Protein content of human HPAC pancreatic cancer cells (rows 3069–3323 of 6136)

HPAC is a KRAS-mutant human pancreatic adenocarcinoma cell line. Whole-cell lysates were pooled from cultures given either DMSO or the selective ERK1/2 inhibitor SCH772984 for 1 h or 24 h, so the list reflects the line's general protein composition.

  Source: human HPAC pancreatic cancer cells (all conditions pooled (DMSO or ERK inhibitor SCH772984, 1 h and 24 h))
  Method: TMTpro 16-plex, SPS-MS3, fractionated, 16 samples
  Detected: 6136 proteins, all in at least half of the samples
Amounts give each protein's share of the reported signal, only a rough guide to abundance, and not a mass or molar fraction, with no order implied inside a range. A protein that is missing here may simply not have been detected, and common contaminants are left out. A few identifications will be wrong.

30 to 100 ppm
Gene name	Description
AATF	Protein AATF
ADIRF	Adipogenesis regulatory factor
AFTPH	Aftiphilin
ALS2	Alsin
AMPD2	AMP deaminase 2
ANKLE2	Ankyrin repeat and LEM domain-containing protein 2
ARMCX3	Armadillo repeat-containing X-linked protein 3
B2M	Beta-2-microglobulin
BDH2	Dehydrogenase/reductase SDR family member 6
C11orf68	UPF0696 protein C11orf68
C9orf78	Splicing factor C9orf78
CASP4	Caspase-4
CERT1	Ceramide transfer protein
CLMN	Calmin
CRNKL1	Crooked neck-like protein 1
CROCC	Rootletin
CTPS2	CTP synthase 2
CWC15	Spliceosome-associated protein CWC15 homolog
CWC27	Spliceosome-associated protein CWC27 homolog
DIAPH2	Protein diaphanous homolog 2
EHMT1	Histone-lysine N-methyltransferase EHMT1
EMC3	ER membrane protein complex subunit 3
EP400	E1A-binding protein p400
EPB41	Protein 4.1
EPHA4	Ephrin type-A receptor 4
ERI3	ERI1 exoribonuclease 3
FAM114A2	Protein FAM114A2
FAM162A	Protein FAM162A
FIP1L1	Pre-mRNA 3'-end-processing factor FIP1
FNTB	Protein farnesyltransferase subunit beta
FOXRED1	FAD-dependent oxidoreductase domain-containing protein 1
GLMN	Glomulin
GNS	N-acetylglucosamine-6-sulfatase
GPATCH4	G patch domain-containing protein 4
GPKOW	G-patch domain and KOW motifs-containing protein
HOOK1	Protein Hook homolog 1
HTRA1	Serine protease HTRA1
IMP4	U3 small nucleolar ribonucleoprotein protein IMP4
IMPDH1	Inosine-5'-monophosphate dehydrogenase 1
IPO8	Importin-8
ISY1	Pre-mRNA-splicing factor ISY1 homolog
KDELR1/KDELR2	ER lumen protein-retaining receptor 1
LAMTOR5	Ragulator complex protein LAMTOR5
LBH	Protein LBH
LEMD2	LEM domain-containing protein 2
LTN1	E3 ubiquitin-protein ligase listerin
MIX23	Protein MIX23
MORF4L1	Mortality factor 4-like protein 1
MRPL9	Large ribosomal subunit protein bL9m
MTMR12	Myotubularin-related protein 12
MYEF2	Myelin expression factor 2
NDUFA13	NADH dehydrogenase [ubiquinone] 1 alpha subcomplex subunit 13
NFRKB	Nuclear factor related to kappa-B-binding protein
NIT1	Deaminated glutathione amidase
NOA1	Nitric oxide-associated protein 1
NSD3	Histone-lysine N-methyltransferase NSD3
NTMT1	N-terminal Xaa-Pro-Lys N-methyltransferase 1
NUDT15	Nucleotide triphosphate diphosphatase NUDT15
NUP43	Nucleoporin Nup43
OASL	2'-5'-oligoadenylate synthase-like protein
PAK1IP1	p21-activated protein kinase-interacting protein 1
PHF3	PHD finger protein 3
PHF6	PHD finger protein 6
PIK3R1	Phosphatidylinositol 3-kinase regulatory subunit alpha
PLCL2	Inactive phospholipase C-like protein 2
PNPO	Pyridoxine-5'-phosphate oxidase
POLR2J/POLR2J3/POLR2J2	DNA-directed RNA polymerase II subunit RPB11-a
PTEN	Phosphatidylinositol 3,4,5-trisphosphate 3-phosphatase and dual-specificity protein phosphatase PTEN
RAB27B	Ras-related protein Rab-27B
RAB9A	Ras-related protein Rab-9A
RBMS1	RNA-binding motif, single-stranded-interacting protein 1
RDH13	Retinol dehydrogenase 13
RDH14	Retinol dehydrogenase 14
RNF214	RING finger protein 214
RPA2	Replication protein A 32 kDa subunit
RRP9	U3 small nucleolar RNA-interacting protein 2
SAR1B	Small COPII coat GTPase SAR1B
SESTD1	SEC14 domain and spectrin repeat-containing protein 1
SETD7	Histone-lysine N-methyltransferase SETD7
SH3BGRL2	SH3 domain-binding glutamic acid-rich-like protein 2
SRGAP2	SLIT-ROBO Rho GTPase-activating protein 2
SYPL1	Synaptophysin-like protein 1
TARS2	Threonine--tRNA ligase, mitochondrial
TBC1D23	TBC1 domain family member 23
TFAM	Transcription factor A, mitochondrial
THOC5	THO complex subunit 5
TOX4	TOX high mobility group box family member 4
TTF2	Transcription termination factor 2
UBE2K	Ubiquitin-conjugating enzyme E2 K
UBL4A	Ubiquitin-like protein 4A
UBQLN2	Ubiquilin-2
UFSP2	Ufm1-specific protease 2
USP34	Ubiquitin carboxyl-terminal hydrolase 34
VPS11	Vacuolar protein sorting-associated protein 11 homolog
VPS52	Vacuolar protein sorting-associated protein 52 homolog
WDR6	tRNA (34-2'-O)-methyltransferase regulator WDR6
WDR82	WD repeat-containing protein 82
ZC3H7A	Zinc finger CCCH domain-containing protein 7A

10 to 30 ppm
Gene	Protein
ADPRS	ADP-ribosylhydrolase ARH3
AFF3	AF4/FMR2 family member 3
AGFG2	Arf-GAP domain and FG repeat-containing protein 2
ALOX5	Polyunsaturated fatty acid 5-lipoxygenase
AP2S1	AP-2 complex subunit sigma
ATG16L1	Autophagy-related protein 16-1
AUH	Methylglutaconyl-CoA hydratase, mitochondrial
B3GNT3	N-acetyllactosaminide beta-1,3-N-acetylglucosaminyltransferase 3
BABAM2	BRISC and BRCA1-A complex member 2
BAZ1A	Bromodomain adjacent to zinc finger domain protein 1A
C5orf22	UPF0489 protein C5orf22
CCDC134	Coiled-coil domain-containing protein 134
CCDC51	Mitochondrial potassium channel
CDK7	Cyclin-dependent kinase 7
CHMP1B	Charged multivesicular body protein 1b
CKS2	Cyclin-dependent kinases regulatory subunit 2
CLPB	Mitochondrial disaggregase
CNOT11	CCR4-NOT transcription complex subunit 11
COQ9	Ubiquinone biosynthesis protein COQ9, mitochondrial
COX6C	Cytochrome c oxidase subunit 6C
CRELD2	Protein disulfide isomerase CRELD2
CRTC2	CREB-regulated transcription coactivator 2
CST3	Cystatin-C
CTCF	Transcriptional repressor CTCF
CYB5R1	NADH-cytochrome b5 reductase 1
CYB5R2	NADH-cytochrome b5 reductase 2
CYP20A1	Cytochrome P450 20A1
DDX50	ATP-dependent RNA helicase DDX50
DDX54	ATP-dependent RNA helicase DDX54
DHRS7	Dehydrogenase/reductase SDR family member 7
DNAJC5	DnaJ homolog subfamily C member 5
DNMBP	Dynamin-binding protein
DTD1	D-aminoacyl-tRNA deacylase 1
ECT2	Protein ECT2
EFL1	Elongation factor-like GTPase 1
EIF1AD	Probable RNA-binding protein EIF1AD
ELMO2	Engulfment and cell motility protein 2
ERBB3	Receptor tyrosine-protein kinase erbB-3
EXOSC1	Exosome complex component CSL4
EXOSC7	Exosome complex component RRP42
FGD4	FYVE, RhoGEF and PH domain-containing protein 4
FUT8	Alpha-(1,6)-fucosyltransferase
GABPA	GA-binding protein alpha chain
GULP1	PTB domain-containing engulfment adapter protein 1
HEXIM1	Protein HEXIM1
HIBCH	3-hydroxyisobutyryl-CoA hydrolase, mitochondrial
HIF1AN	Hypoxia-inducible factor 1-alpha inhibitor
IAH1	Isoamyl acetate-hydrolyzing esterase 1 homolog
IMP3	U3 small nucleolar ribonucleoprotein protein IMP3
INPPL1	Phosphatidylinositol 3,4,5-trisphosphate 5-phosphatase 2
IRF2BP1	Interferon regulatory factor 2-binding protein 1
ISOC2	Isochorismatase domain-containing protein 2
KPNA3	Importin subunit alpha-4
LIMD1	LIM domain-containing protein 1
LIN54	Protein lin-54 homolog
LMCD1	LIM and cysteine-rich domains protein 1
LPCAT3	Lysophospholipid acyltransferase 5
LRRC1	Leucine-rich repeat-containing protein 1
LSM6	U6 snRNA-associated Sm-like protein LSm6
LUC7L	Putative RNA-binding protein Luc7-like 1
MAD2L1	Mitotic spindle assembly checkpoint protein MAD2A
MAP3K20	Mitogen-activated protein kinase kinase kinase 20
MAX	Protein max
MED12	Mediator of RNA polymerase II transcription subunit 12
MID1	E3 ubiquitin-protein ligase Midline-1
MIDEAS	Mitotic deacetylase-associated SANT domain protein
MMAA	Methylmalonic aciduria type A protein, mitochondrial
MOB4	MOB-like protein phocein
MPI	Mannose-6-phosphate isomerase
MROH1	Maestro heat-like repeat-containing protein family member 1
MRPL50	Large ribosomal subunit protein mL50
MT-ND5	NADH-ubiquinone oxidoreductase chain 5
MTHFS	5-formyltetrahydrofolate cyclo-ligase
MTRR	Methionine synthase reductase
MYL6B	Myosin light chain 6B
N4BP1	NEDD4-binding protein 1
NDUFA2	NADH dehydrogenase [ubiquinone] 1 alpha subcomplex subunit 2
NDUFS6	NADH dehydrogenase [ubiquinone] iron-sulfur protein 6, mitochondrial
NDUFS8	NADH dehydrogenase [ubiquinone] iron-sulfur protein 8, mitochondrial
NOL10	Nucleolar protein 10
NPTN	Neuroplastin
NVL	Nuclear valosin-containing protein-like
NXN	Nucleoredoxin
P4HA2	Prolyl 4-hydroxylase subunit alpha-2
PABPN1	Polyadenylate-binding protein 2
PDPR	Pyruvate dehydrogenase phosphatase regulatory subunit, mitochondrial
PGAM5	Serine/threonine-protein phosphatase PGAM5, mitochondrial
PI4K2A	Phosphatidylinositol 4-kinase type 2-alpha
PIGG	GPI ethanolamine phosphate transferase 2, catalytic subunit
PIK3C3	Phosphatidylinositol 3-kinase catalytic subunit type 3
PNO1	RNA-binding protein PNO1
PNPLA6	Patatin-like phospholipase domain-containing protein 6
POLD3	DNA polymerase delta subunit 3
PPARG	Peroxisome proliferator-activated receptor gamma
PPIE	Peptidyl-prolyl cis-trans isomerase E
PPIL2	RING-type E3 ubiquitin-protein ligase PPIL2
PPIL3	Peptidyl-prolyl cis-trans isomerase-like 3
PPIL4	Peptidyl-prolyl cis-trans isomerase-like 4
PPP1R2/PPP1R2B	Protein phosphatase inhibitor 2
PPP1R21	Protein phosphatase 1 regulatory subunit 21
PPP2R5A	Serine/threonine-protein phosphatase 2A 56 kDa regulatory subunit alpha isoform
PREB	Guanine nucleotide-exchange factor SEC12
PRKD2	Serine/threonine-protein kinase D2
PWP1	Periodic tryptophan protein 1 homolog
PYCR2	Pyrroline-5-carboxylate reductase 2
RABGGTB	Geranylgeranyl transferase type-2 subunit beta
RASA2	Ras GTPase-activating protein 2
RASAL2	Ras GTPase-activating protein nGAP
RBM3	RNA-binding protein 3
RCL1	RNA 3'-terminal phosphate cyclase-like protein
RCOR1	REST corepressor 1
REPIN1	DNA-binding protein REPIN1
RFC1	Replication factor C subunit 1
RHOC	Rho-related GTP-binding protein RhoC
RHOG	Rho-related GTP-binding protein RhoG
RNLS	Renalase
RRP7A	Ribosomal RNA-processing protein 7 homolog A
RYBP	RING1 and YY1-binding protein
SDC4	Syndecan-4
SDHC	Succinate dehydrogenase cytochrome b560 subunit, mitochondrial
SERF2	Small EDRK-rich factor 2
SH3D19	SH3 domain-containing protein 19
SIRT1	NAD-dependent protein deacetylase sirtuin-1
SLC35B2	Adenosine 3'-phospho 5'-phosphosulfate transporter 1
SLC38A1	Sodium-coupled neutral amino acid symporter 1
SMARCAD1	SWI/SNF-related matrix-associated actin-dependent regulator of chromatin subfamily A containing DEAD/H box 1
SMN1	Survival motor neuron protein
SMPDL3B	Acid sphingomyelinase-like phosphodiesterase 3b
SPATS2	Spermatogenesis-associated serine-rich protein 2
SRGAP1	SLIT-ROBO Rho GTPase-activating protein 1
STK38L	Serine/threonine-protein kinase 38-like
SYNRG	Synergin gamma
TAF6	Transcription initiation factor TFIID subunit 6
TAOK1	Serine/threonine-protein kinase TAO1
TFAP2A/TFAP2E	Transcription factor AP-2-alpha
TIMELESS	Protein timeless homolog
TIMM9	Mitochondrial import inner membrane translocase subunit Tim9
TMED1	Transmembrane emp24 domain-containing protein 1
TMEM106B	Transmembrane protein 106B
TONSL	Tonsoku-like protein
TPRKB	EKC/KEOPS complex subunit TPRKB
TRAF4	TNF receptor-associated factor 4
TRIM2	Tripartite motif-containing protein 2
TRMT1L	tRNA (guanine(27)-N(2))-dimethyltransferase
TSPAN8	Tetraspanin-8
TUT7	Terminal uridylyltransferase 7
UBE2S	Ubiquitin-conjugating enzyme E2 S
UPF3B	Regulator of nonsense transcripts 3B
UQCR10	Cytochrome b-c1 complex subunit 9
USF2	Upstream stimulatory factor 2
UTP3	Something about silencing protein 10
VAMP7	Vesicle-associated membrane protein 7
VPS50	Syndetin
WASH3P/WASH2P/WASHC1	Putative WAS protein family homolog 3
WDR62	WD repeat-containing protein 62
ZNF131	Zinc finger protein 131
ZNF330	Zinc finger protein 330